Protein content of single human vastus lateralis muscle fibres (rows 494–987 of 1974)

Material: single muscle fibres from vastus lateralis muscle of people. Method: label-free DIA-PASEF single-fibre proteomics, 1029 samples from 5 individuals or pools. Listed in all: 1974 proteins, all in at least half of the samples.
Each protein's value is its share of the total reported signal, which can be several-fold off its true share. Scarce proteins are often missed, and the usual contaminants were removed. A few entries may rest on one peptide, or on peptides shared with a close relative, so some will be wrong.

gene name	description	abundance (ppm)	found in
PHPT1	14 kDa phosphohistidine phosphatase	190	1023/1029
NDUFA7	NADH dehydrogenase [ubiquinone] 1 alpha subcomplex subunit 7	190	1029/1029
ACO1	Cytoplasmic aconitate hydratase	180	1029/1029
MLIP	Muscular LMNA-interacting protein	180	1029/1029
IDI2	Isopentenyl-diphosphate delta-isomerase 2	180	1015/1029
G3BP2	Ras GTPase-activating protein-binding protein 2	180	1029/1029
SERPINB6	Serpin B6	180	1029/1029
CACNA2D1	Voltage-dependent calcium channel subunit alpha-2/delta-1	180	1029/1029
ECI2	Enoyl-CoA delta isomerase 2	180	1029/1029
USP14	Ubiquitin carboxyl-terminal hydrolase 14	180	1029/1029
IPO5	Importin-5	180	1029/1029
RPL24	Large ribosomal subunit protein eL24	180	921/1029
PHKB	Phosphorylase b kinase regulatory subunit beta	180	1028/1029
UBE2R2	Ubiquitin-conjugating enzyme E2 R2	180	787/1029
NDUFB8	NADH dehydrogenase [ubiquinone] 1 beta subcomplex subunit 8, mitochondrial	180	1026/1029
RPL12	Large ribosomal subunit protein uL11	180	1000/1029
EHD2	EH domain-containing protein 2	180	1029/1029
SCCPDH	Saccharopine dehydrogenase-like oxidoreductase	180	1025/1029
TIMM44	Mitochondrial import inner membrane translocase subunit TIM44	170	1029/1029
SERPINB1	Leukocyte elastase inhibitor	170	1029/1029
RAB7A	Ras-related protein Rab-7a	170	1022/1029
HSPA5	Endoplasmic reticulum chaperone BiP	170	1029/1029
PAFAH1B2	Platelet-activating factor acetylhydrolase IB subunit alpha2	170	1020/1029
SLMAP	Sarcolemmal membrane-associated protein	170	1029/1029
GAMT	Guanidinoacetate N-methyltransferase	170	1029/1029
MLH3	DNA mismatch repair protein Mlh3	170	914/1029
CSTB	Cystatin-B	170	1028/1029
HMGB1	High mobility group protein B1	170	1024/1029
ST13	Hsc70-interacting protein	170	1029/1029
SMTNL1	Smoothelin-like protein 1	170	979/1029
CACNA1S	Voltage-dependent L-type calcium channel subunit alpha-1S	170	1029/1029
RPS15A	Small ribosomal subunit protein uS8	170	1027/1029
GBE1	1,4-alpha-glucan-branching enzyme	170	1029/1029
UBE2V2	Ubiquitin-conjugating enzyme E2 variant 2	170	1028/1029
HEBP2	Heme-binding protein 2	170	1029/1029
HIBCH	3-hydroxyisobutyryl-CoA hydrolase, mitochondrial	170	1029/1029
GSTM1	Glutathione S-transferase Mu 1	170	947/1029
OTUB1	Ubiquitin thioesterase OTUB1	170	1029/1029
PSMB3	Proteasome subunit beta type-3	170	1028/1029
MYH9	Myosin-9	170	1029/1029
ARG1	Arginase-1	170	990/1029
RPL10A	Large ribosomal subunit protein uL1	170	1026/1029
EEF1B2	Elongation factor 1-beta	170	1029/1029
LAMB2	Laminin subunit beta-2	170	1029/1029
A2M	Alpha-2-macroglobulin	160	1027/1029
NTMT1	N-terminal Xaa-Pro-Lys N-methyltransferase 1	160	992/1029
MTHFD1	C-1-tetrahydrofolate synthase, cytoplasmic	160	1029/1029
EEF1D	Elongation factor 1-delta	160	1029/1029
HNRNPK	Heterogeneous nuclear ribonucleoprotein K	160	1029/1029
HYI	Putative hydroxypyruvate isomerase	160	642/1029
XPO4	Exportin-4	160	575/1029
PSMB6	Proteasome subunit beta type-6	160	1014/1029
AIMP2	Aminoacyl tRNA synthase complex-interacting multifunctional protein 2	160	1024/1029
DNM1L	Dynamin-1-like protein	160	1028/1029
UBE2L3	Ubiquitin-conjugating enzyme E2 L3	160	1028/1029
LYPLA1	Acyl-protein thioesterase 1	160	1027/1029
RPLP2	Large ribosomal subunit protein P2	160	1029/1029
YWHAB	14-3-3 protein beta/alpha	160	1028/1029
TUBA1B	Tubulin alpha-1B chain	160	1027/1029
NLRX1	NLR family member X1	160	1029/1029
XIRP1	Xin actin-binding repeat-containing protein 1	160	1028/1029
FHOD1	FH1/FH2 domain-containing protein 1	160	1029/1029
ARL6IP5	PRA1 family protein 3	160	989/1029
ADHFE1	Hydroxyacid-oxoacid transhydrogenase, mitochondrial	160	1016/1029
BSG	Basigin	160	1000/1029
MYOZ2	Myozenin-2	160	713/1029
KPNB1	Importin subunit beta-1	160	1029/1029
GPT	Alanine aminotransferase 1	160	1028/1029
PUM1	Pumilio homolog 1	160	539/1029
SPAG9	C-Jun-amino-terminal kinase-interacting protein 4	150	686/1029
PSMA2	Proteasome subunit alpha type-2	150	1029/1029
ETFDH	Electron transfer flavoprotein-ubiquinone oxidoreductase, mitochondrial	150	1028/1029
UCHL3	Ubiquitin carboxyl-terminal hydrolase isozyme L3	150	1020/1029
PSME1	Proteasome activator complex subunit 1	150	1028/1029
COPS2	COP9 signalosome complex subunit 2	150	1028/1029
DDOST	Dolichyl-diphosphooligosaccharide--protein glycosyltransferase 48 kDa subunit	150	1018/1029
MGST3	Glutathione S-transferase 3, mitochondrial	150	1017/1029
PPIB	Peptidyl-prolyl cis-trans isomerase B	150	968/1029
SYPL2	Synaptophysin-like protein 2	150	865/1029
PDCD6IP	Programmed cell death 6-interacting protein	150	1028/1029
TPT1	Translationally-controlled tumor protein	150	1015/1029
MTX2	Metaxin-2	150	1029/1029
CFL1	Cofilin-1	150	1029/1029
MPI	Mannose-6-phosphate isomerase	150	1029/1029
TTR	Transthyretin	150	1014/1029
NDUFA12	NADH dehydrogenase [ubiquinone] 1 alpha subcomplex subunit 12	150	982/1029
YWHAZ	14-3-3 protein zeta/delta	150	1029/1029
GIGYF2	GRB10-interacting GYF protein 2	150	831/1029
DDB1	DNA damage-binding protein 1	150	1029/1029
FGG	Fibrinogen gamma chain	150	1029/1029
NRAP	Nebulin-related-anchoring protein	150	1028/1029
SLC22A25	Solute carrier family 22 member 25	150	694/1029
MP68		150	886/1029
GGCT	Gamma-glutamylcyclotransferase	150	1025/1029
SPTB	Spectrin beta chain, erythrocytic	150	1029/1029
NOL3	Nucleolar protein 3	150	1028/1029
TECR	Very-long-chain enoyl-CoA reductase	150	1026/1029
AHNAK	Neuroblast differentiation-associated protein AHNAK	150	1029/1029
POTEI	POTE ankyrin domain family member I	150	554/1029
MYPN	Myopalladin	150	1029/1029
QARS		150	1029/1029
PTGES2	Prostaglandin E synthase 2	140	1029/1029
GRHPR	Glyoxylate reductase/hydroxypyruvate reductase	140	1029/1029
FABP4	Fatty acid-binding protein, adipocyte	140	1026/1029
SUCLG2	Succinate--CoA ligase [GDP-forming] subunit beta, mitochondrial	140	1029/1029
FAU	Ubiquitin-like FUBI-ribosomal protein eS30 fusion protein	140	694/1029
RPS28	Small ribosomal subunit protein eS28	140	1022/1029
NDUFA2	NADH dehydrogenase [ubiquinone] 1 alpha subcomplex subunit 2	140	994/1029
CCT8	T-complex protein 1 subunit theta	140	1028/1029
PCYOX1	Prenylcysteine oxidase 1	140	1029/1029
KNG1	Kininogen-1	140	950/1029
PGP	Glycerol-3-phosphate phosphatase	140	1029/1029
UNC45B	Protein unc-45 homolog B	140	1029/1029
GSTT1	Glutathione S-transferase theta-1	140	855/1029
TXNL1	Thioredoxin-like protein 1	140	1028/1029
LMOD3	Leiomodin-3	140	1029/1029
APPL1	DCC-interacting protein 13-alpha	140	1006/1029
PSMC3	26S proteasome regulatory subunit 6A	140	1028/1029
ACOT13	Acyl-coenzyme A thioesterase 13	140	1029/1029
EIF5	Eukaryotic translation initiation factor 5	140	1029/1029
FTL	Ferritin light chain	140	1022/1029
PNPO	Pyridoxine-5'-phosphate oxidase	140	1012/1029
ALDH4A1	Delta-1-pyrroline-5-carboxylate dehydrogenase, mitochondrial	140	1029/1029
SIGLEC1	Sialoadhesin	140	638/1029
SRSF3	Serine/arginine-rich splicing factor 3	140	1024/1029
PLN	Phospholamban	140	868/1029
PACSIN3	Protein kinase C and casein kinase substrate in neurons protein 3	140	1029/1029
ACTR1A	Alpha-centractin	140	1001/1029
TXNDC17	Thioredoxin domain-containing protein 17	140	1024/1029
PSMD2	26S proteasome non-ATPase regulatory subunit 2	140	1029/1029
AFG3L2	Mitochondrial inner membrane m-AAA protease component AFG3L2	140	1029/1029
NDUFA3	NADH dehydrogenase [ubiquinone] 1 alpha subcomplex subunit 3	140	831/1029
PDIA3	Protein disulfide-isomerase A3	140	1029/1029
TRDN	Triadin	140	1002/1029
PPP2R4		140	891/1029
PSMA5	Proteasome subunit alpha type-5	140	1029/1029
TPP2	Tripeptidyl-peptidase 2	140	1027/1029
CAPN3	Calpain-3	140	1029/1029
PPP1R7	Protein phosphatase 1 regulatory subunit 7	140	1029/1029
KCNC1	Voltage-gated potassium channel KCNC1	130	578/1029
DCN	Decorin	130	1027/1029
RPSA	Small ribosomal subunit protein uS2	130	1029/1029
NDUFV3	NADH dehydrogenase [ubiquinone] flavoprotein 3, mitochondrial	130	1029/1029
GSN	Gelsolin	130	1027/1029
ANXA7	Annexin A7	130	1029/1029
RPL8	Large ribosomal subunit protein uL2	130	1024/1029
EIF4G1	Eukaryotic translation initiation factor 4 gamma 1	130	1029/1029
USP5	Ubiquitin carboxyl-terminal hydrolase 5	130	1029/1029
PFDN1	Prefoldin subunit 1	130	789/1029
MAP4	Microtubule-associated protein 4	130	1029/1029
TUBA8	Tubulin alpha-8 chain	130	1025/1029
NID1	Nidogen-1	130	1029/1029
ALDH1L1	Cytosolic 10-formyltetrahydrofolate dehydrogenase	130	1029/1029
NDUFA11	NADH dehydrogenase [ubiquinone] 1 alpha subcomplex subunit 11	130	1018/1029
TALDO1	Transaldolase	130	1019/1029
YBX3	Y-box-binding protein 3	130	1028/1029
COQ3	Ubiquinone biosynthesis O-methyltransferase, mitochondrial	130	1025/1029
APOA1BP		130	1029/1029
ENDOD1	Endonuclease domain-containing 1 protein	130	1029/1029
NAP1L4	Nucleosome assembly protein 1-like 4	130	1029/1029
MYO18A		130	1027/1029
HBG1	Hemoglobin subunit gamma-1	130	1003/1029
PLCD4	1-phosphatidylinositol 4,5-bisphosphate phosphodiesterase delta-4	130	1028/1029
MPDZ	Multiple PDZ domain protein	130	742/1029
PSMA3	Proteasome subunit alpha type-3	120	1029/1029
COQ5	2-methoxy-6-polyprenyl-1,4-benzoquinol methylase, mitochondrial	120	1022/1029
GRB2	Growth factor receptor-bound protein 2	120	1027/1029
HPX	Hemopexin	120	1028/1029
CCT3	T-complex protein 1 subunit gamma	120	991/1029
HDHD2	Haloacid dehalogenase-like hydrolase domain-containing protein 2	120	1023/1029
ACADSB	Short/branched chain specific acyl-CoA dehydrogenase, mitochondrial	120	1024/1029
APOOL	MICOS complex subunit MIC27	120	1029/1029
ITGB1	Integrin beta-1	120	1025/1029
LONP1	Lon protease homolog, mitochondrial	120	1029/1029
PSMB1	Proteasome subunit beta type-1	120	1029/1029
USP15	Ubiquitin carboxyl-terminal hydrolase 15	120	1027/1029
HARS		120	1004/1029
GSR	Glutathione reductase, mitochondrial	120	1023/1029
PPP1R3A	Protein phosphatase 1 regulatory subunit 3A	120	1026/1029
MYH14	Myosin-14	120	1028/1029
LMNB2	Lamin-B2	120	1026/1029
APOA4	Apolipoprotein A-IV	120	1026/1029
PROB1	Proline-rich basic protein 1	120	1027/1029
RPL15	Large ribosomal subunit protein eL15	120	1020/1029
LRRC47	Leucine-rich repeat-containing protein 47	120	1028/1029
ABCF1	ATP-binding cassette sub-family F member 1	120	1024/1029
DHRS7	Dehydrogenase/reductase SDR family member 7	120	1027/1029
RPL11	Large ribosomal subunit protein uL5	120	1021/1029
MYL12B	Myosin regulatory light chain 12B	120	1019/1029
FARSB	Phenylalanine--tRNA ligase beta subunit	120	1025/1029
CD36	Platelet glycoprotein 4	120	1025/1029
VAPA	Vesicle-associated membrane protein-associated protein A	120	1023/1029
SPR	Sepiapterin reductase	120	1029/1029
ACOT9	Acyl-coenzyme A thioesterase 9, mitochondrial	120	1029/1029
EPDR1	Mammalian ependymin-related protein 1	120	1027/1029
H2AFZ		120	1029/1029
NOP14	Nucleolar protein 14	120	821/1029
PSMD8	26S proteasome non-ATPase regulatory subunit 8	120	1029/1029
RAPH1	Ras-associated and pleckstrin homology domains-containing protein 1	120	660/1029
LMLN	Leishmanolysin-like peptidase	120	651/1029
ACY1	Aminoacylase-1	120	1029/1029
EHD1	EH domain-containing protein 1	110	969/1029
JSRP1	Junctional sarcoplasmic reticulum protein 1	110	1027/1029
NIT2	Omega-amidase NIT2	110	1029/1029
NID2	Nidogen-2	110	1029/1029
PCBD1	Pterin-4-alpha-carbinolamine dehydratase	110	1001/1029
ABHD14B	Putative protein-lysine deacylase ABHD14B	110	1027/1029
PLIN3	Perilipin-3	110	1027/1029
ERN1	Serine/threonine-protein kinase/endoribonuclease IRE1	110	683/1029
PRKAA2	5'-AMP-activated protein kinase catalytic subunit alpha-2	110	1027/1029
RDX	Radixin	110	1029/1029
H1F0		110	1029/1029
RAC1	Ras-related C3 botulinum toxin substrate 1	110	1022/1029
DHRS7B	Dehydrogenase/reductase SDR family member 7B	110	1020/1029
CAPNS1	Calpain small subunit 1	110	1024/1029
PSMA7	Proteasome subunit alpha type-7	110	1029/1029
RRAS	Ras-related protein R-Ras	110	974/1029
AZGP1	Zinc-alpha-2-glycoprotein	110	1023/1029
RPL6	Large ribosomal subunit protein eL6	110	1029/1029
C11orf54	Ester hydrolase C11orf54	110	1023/1029
PCBP2	Poly(rC)-binding protein 2	110	1029/1029
CCT2	T-complex protein 1 subunit beta	110	1028/1029
NSFL1C	NSFL1 cofactor p47	110	1029/1029
PPP3CB	Serine/threonine-protein phosphatase 2B catalytic subunit beta isoform	110	1026/1029
RBKS	Ribokinase	110	961/1029
DNAJB4	DnaJ homolog subfamily B member 4	110	1027/1029
SNTB2	Beta-2-syntrophin	110	1011/1029
ORM2	Alpha-1-acid glycoprotein 2	110	986/1029
XPO1	Exportin-1	110	1026/1029
AOC3	Amine oxidase [copper-containing] 3	110	996/1029
PSMD11	26S proteasome non-ATPase regulatory subunit 11	110	1028/1029
MAPT	Microtubule-associated protein tau	110	1029/1029
JPH1	Junctophilin-1	110	1029/1029
IGKV3-7	Probable non-functional immunoglobulin kappa variable 3-7	110	743/1029
TMX4	Thioredoxin-related transmembrane protein 4	110	1006/1029
TGFBI	Transforming growth factor-beta-induced protein ig-h3	110	1017/1029
CAV1	Caveolin-1	110	1021/1029
RPS7	Small ribosomal subunit protein eS7	110	989/1029
ZNF512	Zinc finger protein 512	110	699/1029
COQ7	NADPH-dependent 3-demethoxyubiquinone 3-hydroxylase, mitochondrial	110	1026/1029
PRPS1	Ribose-phosphate pyrophosphokinase 1	100	989/1029
ASNA1		100	1025/1029
NT5C1A	Cytosolic 5'-nucleotidase 1A	100	1028/1029
GMPPB	Mannose-1-phosphate guanylyltransferase catalytic subunit beta	100	929/1029
HSPB3	Heat shock protein beta-3	100	1025/1029
FGA	Fibrinogen alpha chain	100	1004/1029
NDUFS7	NADH dehydrogenase [ubiquinone] iron-sulfur protein 7, mitochondrial	100	1010/1029
SWAP70	Switch-associated protein 70	100	565/1029
PEPD	Xaa-Pro dipeptidase	100	1028/1029
RPL35	Large ribosomal subunit protein uL29	100	1021/1029
PSMA4	Proteasome subunit alpha type-4	100	935/1029
STOM	Stomatin	100	1017/1029
RPL14	Large ribosomal subunit protein eL14	100	1018/1029
APOA2	Apolipoprotein A-II	100	1002/1029
RAP1A	Ras-related protein Rap-1A	100	1027/1029
PSMB5	Proteasome subunit beta type-5	100	1029/1029
AHSG	Alpha-2-HS-glycoprotein	100	1026/1029
CRYZ	Quinone oxidoreductase	100	1028/1029
PPP6C	Serine/threonine-protein phosphatase 6 catalytic subunit	100	741/1029
LACTB	Serine beta-lactamase-like protein LACTB, mitochondrial	100	1028/1029
APRT	Adenine phosphoribosyltransferase	100	941/1029
CSE1L	Exportin-2	100	1027/1029
CSNK2B	Casein kinase II subunit beta	100	1007/1029
SGCA	Alpha-sarcoglycan	100	1024/1029
RABGAP1	Rab GTPase-activating protein 1	100	544/1029
HNRNPU	Heterogeneous nuclear ribonucleoprotein U	100	1011/1029
RPS6KA3	Ribosomal protein S6 kinase alpha-3	100	1028/1029
NIPSNAP3B	Protein NipSnap homolog 3B	100	866/1029
RPL4	Large ribosomal subunit protein uL4	100	1013/1029
SLC16A3	Monocarboxylate transporter 4	100	992/1029
AKR1C2	Aldo-keto reductase family 1 member C2	100	991/1029
WARS		100	1022/1029
KPNA4	Importin subunit alpha-3	100	1018/1029
GPD2	Glycerol-3-phosphate dehydrogenase, mitochondrial	100	1010/1029
CPA3	Mast cell carboxypeptidase A	100	777/1029
ALDH1B1	Aldehyde dehydrogenase X, mitochondrial	100	1028/1029
MRPS34	Small ribosomal subunit protein mS34	100	1007/1029
HSP90B1	Endoplasmin	100	1019/1029
CPT2	Carnitine O-palmitoyltransferase 2, mitochondrial	100	1029/1029
TMEM109	Voltage-gated monoatomic cation channel TMEM109	100	768/1029
MYL6	Myosin light polypeptide 6	100	991/1029
TST	Thiosulfate sulfurtransferase	100	1002/1029
TCP1	T-complex protein 1 subunit alpha	99	1028/1029
PSMC5	26S proteasome regulatory subunit 8	99	1026/1029
FGB	Fibrinogen beta chain	99	1028/1029
OPA1	Dynamin-like GTPase OPA1, mitochondrial	99	1026/1029
CALU	Calumenin	98	999/1029
CAPN2	Calpain-2 catalytic subunit	98	1008/1029
IGHM	Immunoglobulin heavy constant mu	98	1020/1029
TTC30B		98	952/1029
RAB11B	Ras-related protein Rab-11B	98	1029/1029
FBN1	Fibrillin-1	98	901/1029
DPYSL3	Dihydropyrimidinase-related protein 3	98	975/1029
CUTC	Copper homeostasis protein cutC homolog	97	1017/1029
ERP29	Endoplasmic reticulum resident protein 29	97	1014/1029
BAZ1B	Tyrosine-protein kinase BAZ1B	97	673/1029
HDGF	Hepatoma-derived growth factor	97	1022/1029
DCXR	L-xylulose reductase	97	998/1029
FLNB	Filamin-B	97	1005/1029
RALA	Ras-related protein Ral-A	97	1006/1029
HP	Haptoglobin	96	1027/1029
EPHX2	Bifunctional epoxide hydrolase 2	96	918/1029
RPL35A	Large ribosomal subunit protein eL33	96	832/1029
PTAR1	Protein prenyltransferase alpha subunit repeat-containing protein 1	96	726/1029
FAHD1	Oxaloacetate tautomerase FAHD1, mitochondrial	96	991/1029
ERLIN2	Erlin-2	96	1029/1029
PREB	Guanine nucleotide-exchange factor SEC12	96	987/1029
PTRF		95	1028/1029
CLTC	Clathrin heavy chain 1	95	1029/1029
KARS		95	1027/1029
CIRBP	Cold-inducible RNA-binding protein	95	1022/1029
LARP4	La-related protein 4	95	1007/1029
SGCG	Gamma-sarcoglycan	95	1017/1029
CDH13	Cadherin-13	95	1025/1029
PPA1	Inorganic pyrophosphatase	95	1025/1029
PSMC4	26S proteasome regulatory subunit 6B	95	1029/1029
TACO1	Translational activator of cytochrome c oxidase 1	95	974/1029
RPN1	Dolichyl-diphosphooligosaccharide--protein glycosyltransferase subunit 1	94	1029/1029
TIMM13	Mitochondrial import inner membrane translocase subunit Tim13	94	1029/1029
EIF2S3	Eukaryotic translation initiation factor 2 subunit 3	94	1020/1029
MGST2	Microsomal glutathione S-transferase 2	94	826/1029
MRPS36		93	981/1029
DHRS7C	Dehydrogenase/reductase SDR family member 7C	93	1027/1029
DDX3X	ATP-dependent RNA helicase DDX3X	93	1021/1029
SGCD	Delta-sarcoglycan	93	1029/1029
RPS8	Small ribosomal subunit protein eS8	93	1016/1029
PRRC2A	Protein PRRC2A	92	997/1029
UBE2M	NEDD8-conjugating enzyme Ubc12	92	994/1029
PGRMC2	Membrane-associated progesterone receptor component 2	92	1009/1029
GLRX	Glutaredoxin-1	92	1024/1029
STOML2	Stomatin-like protein 2, mitochondrial	92	1018/1029
PPP2R2A	Serine/threonine-protein phosphatase 2A 55 kDa regulatory subunit B alpha isoform	92	1024/1029
COMT	Catechol O-methyltransferase	91	852/1029
S100A8	Protein S100-A8	91	1015/1029
STIM1	Stromal interaction molecule 1	91	1022/1029
RSU1	Ras suppressor protein 1	91	1016/1029
TMEM11	Transmembrane protein 11, mitochondrial	90	1017/1029
TRAP1	Heat shock protein 75 kDa, mitochondrial	90	1023/1029
HSD17B8	(3R)-3-hydroxyacyl-CoA dehydrogenase	90	1005/1029
RPL13	Large ribosomal subunit protein eL13	90	923/1029
ARF1	ADP-ribosylation factor 1	90	1016/1029
COL1A1	Collagen alpha-1(I) chain	90	1015/1029
ARHGDIA	Rho GDP-dissociation inhibitor 1	89	1018/1029
L2HGDH	L-2-hydroxyglutarate dehydrogenase, mitochondrial	89	1019/1029
ATIC	Bifunctional purine biosynthesis protein ATIC	89	1028/1029
PRMT5	Protein arginine N-methyltransferase 5	89	1018/1029
SLC25A20	Mitochondrial carnitine/acylcarnitine carrier protein	89	1012/1029
CORO6	Coronin-6	89	1018/1029
TMEM205	Transmembrane protein 205	89	973/1029
EIF4H	Eukaryotic translation initiation factor 4H	88	1026/1029
PSMC1	26S proteasome regulatory subunit 4	88	1029/1029
ANXA1	Annexin A1	88	1029/1029
TMOD1	Tropomodulin-1	88	1028/1029
CDC42	Cell division control protein 42 homolog	88	1018/1029
APOO	MICOS complex subunit MIC26	88	828/1029
PABPC4	Polyadenylate-binding protein 4	88	1026/1029
MYOCD	Myocardin	88	681/1029
NAMPT	Nicotinamide phosphoribosyltransferase	88	1009/1029
SORBS1	Sorbin and SH3 domain-containing protein 1	88	1023/1029
PRR33	Proline-rich protein 33	88	926/1029
CTSB	Cathepsin B	88	974/1029
TXN2	Thioredoxin, mitochondrial	88	982/1029
DAG1	Dystroglycan 1	87	1022/1029
S100A13	Protein S100-A13	87	997/1029
MAP2K1	Dual specificity mitogen-activated protein kinase kinase 1	87	1008/1029
PNP	Purine nucleoside phosphorylase	87	1019/1029
ALDH7A1	Alpha-aminoadipic semialdehyde dehydrogenase	87	988/1029
CUL5	Cullin-5	87	1018/1029
RPL22	Large ribosomal subunit protein eL22	87	975/1029
H2AFY		87	1021/1029
SPATA20	Spermatogenesis-associated protein 20	87	944/1029
DCTN2	Dynactin subunit 2	86	1023/1029
CARKD		86	1029/1029
JPH2	Junctophilin-2	86	1029/1029
CCT4	T-complex protein 1 subunit delta	86	1026/1029
GNB2	Guanine nucleotide-binding protein G(I)/G(S)/G(T) subunit beta-2	86	973/1029
SNTA1	Alpha-1-syntrophin	85	1004/1029
AK4	Adenylate kinase 4, mitochondrial	85	875/1029
IMPA2	Inositol monophosphatase 2	85	996/1029
COPS5	COP9 signalosome complex subunit 5	85	1029/1029
CECR5		85	998/1029
DNM2	Dynamin-2	85	1020/1029
COQ6	Ubiquinone biosynthesis monooxygenase COQ6, mitochondrial	85	1029/1029
CUL1	Cullin-1	85	1021/1029
FILIP1L	Filamin A-interacting protein 1-like	85	1013/1029
PDAP1	28 kDa heat- and acid-stable phosphoprotein	85	1019/1029
OCIAD1	OCIA domain-containing protein 1	84	1014/1029
TMEM43	Transmembrane protein 43	84	1027/1029
RPS17	Small ribosomal subunit protein eS17	84	944/1029
DARS		84	1029/1029
IGKV3D-11	Immunoglobulin kappa variable 3D-11	84	728/1029
NDUFB5	NADH dehydrogenase [ubiquinone] 1 beta subcomplex subunit 5, mitochondrial	84	991/1029
MURC		83	1011/1029
PPP3R1	Calcineurin subunit B type 1	83	1015/1029
IDI1	Isopentenyl-diphosphate Delta-isomerase 1	83	966/1029
PDIA6	Protein disulfide-isomerase A6	83	1020/1029
COQ10A	Coenzyme Q-binding protein COQ10 homolog A, mitochondrial	83	989/1029
PSME2	Proteasome activator complex subunit 2	83	1012/1029
PSMD4	26S proteasome non-ATPase regulatory subunit 4	83	1005/1029
PNPT1	Polyribonucleotide nucleotidyltransferase 1, mitochondrial	83	981/1029
PLIN5	Perilipin-5	83	876/1029
PSMD13	26S proteasome non-ATPase regulatory subunit 13	83	1022/1029
TMEM143	Transmembrane protein 143	83	1028/1029
HSD17B12	Very-long-chain 3-oxoacyl-CoA reductase	83	1021/1029
PSMC6	26S proteasome regulatory subunit 10B	83	1028/1029
TPP1	Tripeptidyl-peptidase 1	83	1011/1029
GSTK1	Glutathione S-transferase kappa 1	82	1021/1029
LAMB1	Laminin subunit beta-1	82	1026/1029
SSBP1	Single-stranded DNA-binding protein, mitochondrial	82	1021/1029
RPS3A	Small ribosomal subunit protein eS1	82	947/1029
CCT5	T-complex protein 1 subunit epsilon	82	1024/1029
IARS2	Isoleucine--tRNA ligase, mitochondrial	82	1027/1029
SMTNL2	Smoothelin-like protein 2	81	989/1029
TWF2	Twinfilin-2	81	1024/1029
RPL18	Large ribosomal subunit protein eL18	80	1026/1029
IDH1	Isocitrate dehydrogenase [NADP] cytoplasmic	80	1025/1029
HNRNPC	Heterogeneous nuclear ribonucleoproteins C1/C2	80	1028/1029
VWA8	von Willebrand factor A domain-containing protein 8	80	836/1029
NEXN	Nexilin	80	1025/1029
TLN1	Talin-1	79	1029/1029
COX6A2	Cytochrome c oxidase subunit 6A2, mitochondrial	79	574/1029
RPL17	Large ribosomal subunit protein uL22	79	1023/1029
FLNA	Filamin-A	79	1024/1029
CMPK1	UMP-CMP kinase	79	1028/1029
MMAB	Corrinoid adenosyltransferase MMAB	78	1020/1029
HSPA4	Heat shock 70 kDa protein 4	78	1027/1029
PSMD6	26S proteasome non-ATPase regulatory subunit 6	78	1008/1029
SYNCRIP	Heterogeneous nuclear ribonucleoprotein Q	78	1022/1029
DSP	Desmoplakin	78	969/1029
DIABLO	Diablo IAP-binding mitochondrial protein	78	974/1029
IMPA1	Inositol monophosphatase 1	77	1018/1029
PRELP	Prolargin	77	1021/1029
RAB5B	Ras-related protein Rab-5B	77	1029/1029
CANX	Calnexin	77	1009/1029
USO1	General vesicular transport factor p115	77	1028/1029
SPTA1	Spectrin alpha chain, erythrocytic 1	77	1013/1029
MTCH2	Mitochondrial carrier homolog 2	77	1029/1029
AKR1A1	Aldo-keto reductase family 1 member A1	77	1012/1029
UTRN	Utrophin	77	841/1029
RPS20	Small ribosomal subunit protein uS10	76	1023/1029
DNAJC11	DnaJ homolog subfamily C member 11	76	761/1029
BAG6	Large proline-rich protein BAG6	76	1024/1029
GNAI2	Guanine nucleotide-binding protein G(i) subunit alpha-2	76	959/1029
MAP1LC3B2	Microtubule-associated protein 1 light chain 3 beta 2	76	896/1029
PARVB	Beta-parvin	76	1026/1029
GPX1	Glutathione peroxidase 1	76	1024/1029
HRG	Histidine-rich glycoprotein	75	1019/1029
LRRC39	Leucine-rich repeat-containing protein 39	75	1019/1029
RPS19	Small ribosomal subunit protein eS19	75	993/1029
EPRS		75	1026/1029
PFDN6	Prefoldin subunit 6	75	1007/1029
PRKDC	DNA-dependent protein kinase catalytic subunit	74	952/1029
LNP		74	984/1029
TFAM	Transcription factor A, mitochondrial	74	859/1029
SRI	Sorcin	74	899/1029
IMPDH2	Inosine-5'-monophosphate dehydrogenase 2	74	1023/1029
CCDC124	Coiled-coil domain-containing protein 124	73	686/1029
CUL4A	Cullin-4A	73	1024/1029
MAP2K6	Dual specificity mitogen-activated protein kinase kinase 6	73	1002/1029
HNRNPAB	Heterogeneous nuclear ribonucleoprotein A/B	73	1016/1029
FAM162A	Protein FAM162A	72	1002/1029
EIF1	Eukaryotic translation initiation factor 1	72	1019/1029
PDLIM1	PDZ and LIM domain protein 1	72	670/1029
RARS		72	1027/1029
PSMD3	26S proteasome non-ATPase regulatory subunit 3	72	1022/1029
UFD1L		72	1014/1029
PANK4	4'-phosphopantetheine phosphatase	72	1027/1029
ADIPOQ	Adiponectin	72	1019/1029
HINT2	Adenosine 5'-monophosphoramidase HINT2	72	1028/1029
COPS3	COP9 signalosome complex subunit 3	72	1022/1029
DPT	Dermatopontin	72	804/1029
ATP5S		72	1015/1029
PRKAB2	5'-AMP-activated protein kinase subunit beta-2	71	1026/1029
HNRNPA1	Heterogeneous nuclear ribonucleoprotein A1	71	1024/1029
BLVRA	Biliverdin reductase A	71	1022/1029
PSMD7	26S proteasome non-ATPase regulatory subunit 7	71	938/1029
EIF3A	Eukaryotic translation initiation factor 3 subunit A	71	1027/1029
RPS14	Small ribosomal subunit protein uS11	71	1029/1029
TRIP10	Cdc42-interacting protein 4	71	1005/1029
NCL	Nucleolin	71	1023/1029
HSD17B10	3-hydroxyacyl-CoA dehydrogenase type-2	70	1023/1029
NPM1	Nucleophosmin	70	1014/1029
ANXA3	Annexin A3	70	1018/1029
IDE	Insulin-degrading enzyme	70	1026/1029
CCT7	T-complex protein 1 subunit eta	70	1028/1029
PGD	6-phosphogluconate dehydrogenase, decarboxylating	70	1027/1029
RAB21	Ras-related protein Rab-21	70	1019/1029
RPL7	Large ribosomal subunit protein uL30	70	959/1029
NAPA	Alpha-soluble NSF attachment protein	70	1029/1029
DDX39B	Spliceosome RNA helicase DDX39B	70	1028/1029
RPS26	Small ribosomal subunit protein eS26	70	973/1029
SIRT3	NAD-dependent protein deacetylase sirtuin-3, mitochondrial	70	1023/1029
KPNA3	Importin subunit alpha-4	70	1019/1029
HACD1	Very-long-chain (3R)-3-hydroxyacyl-CoA dehydratase 1	69	920/1029